Bacteroides thetaiotaomicron BT_3802 (Peptidyl-prolyl cis-trans isomerase (PPIase) (EC 5.2.1.8))

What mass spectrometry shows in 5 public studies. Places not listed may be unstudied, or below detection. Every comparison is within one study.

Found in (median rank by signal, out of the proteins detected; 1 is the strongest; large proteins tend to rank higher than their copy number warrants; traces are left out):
  cultured cells (Bacteroides thetaiotaomicron with Agathobacter rectalis)	#220 of 2000 (1 study)
  cultured cells	#220 of 1900 (4 studies, 190 to 240)

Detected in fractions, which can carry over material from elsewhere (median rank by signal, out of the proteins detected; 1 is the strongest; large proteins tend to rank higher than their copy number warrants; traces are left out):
  cultured cells, membranes	#250 of 3200 (1 study)

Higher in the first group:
  BT1221 (G6PDH) deletion vs wild type — whole cells of Bacteroides thetaiotaomicron VPI-5482 — 1.7-fold (n=6)

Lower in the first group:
  egg-white protein vs glucose as sole carbon source — Bacteroides thetaiotaomicron VPI-5482 cultures in minimal medium — 2.3-fold (n=3)
  mucin vs glucose as sole carbon source — Bacteroides thetaiotaomicron VPI-5482 cultures in minimal medium — 1.9-fold (n=3)
  soy protein vs glucose as sole carbon source — Bacteroides thetaiotaomicron VPI-5482 cultures in minimal medium — 1.9-fold (n=3)